# CDV3, Protein CDV3 homolog in Gallus gallus [Q5ZLH9]

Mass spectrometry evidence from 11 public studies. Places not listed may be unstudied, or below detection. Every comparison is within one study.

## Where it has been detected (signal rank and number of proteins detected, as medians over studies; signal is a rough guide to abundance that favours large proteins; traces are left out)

- chondrogenic micromass culture  #640 of 5900 (1 study)
- bursa of Fabricius (Gallus gallus with Reticuloendotheliosis virus)  #630 of 5600 (1 study)
- DT40 cells  #680 of 5100 (2 studies, 570 to 800)
- brain  #820 of 6300 (1 study)
- skeletal muscle  #480 of 1000 (1 study)
- midbrain  #1200 of 5800 (1 study)
- liver  #1300 of 3300 (2 studies, 840 to 1800)
- egg tooth  #960 of 1400 (1 study)
- embryonic fibroblasts  #1300 of 2300 (1 study)

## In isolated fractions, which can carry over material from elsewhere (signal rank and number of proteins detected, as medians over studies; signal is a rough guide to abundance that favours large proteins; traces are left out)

- DT40 cells, chromatin  #1100 of 4200 (1 study)

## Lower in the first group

- chondrogenic micromass cultures from chicken embryonic limb bud chondroprogenitor cells | day 15 vs day 1 of chondrogenic culture | 2x (n=3)
- chondrogenic micromass cultures from chicken embryonic limb bud chondroprogenitor cells | day 6 vs day 1 of chondrogenic culture | 4.9x (n=3)

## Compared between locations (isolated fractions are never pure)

- Gallus gallus embryo cells | migrasomes (collagen) vs cell body | 1.9x lower (n=3)
- Gallus gallus embryo cells | migrasomes (trypsin) vs cell body | 2.2x lower (n=2)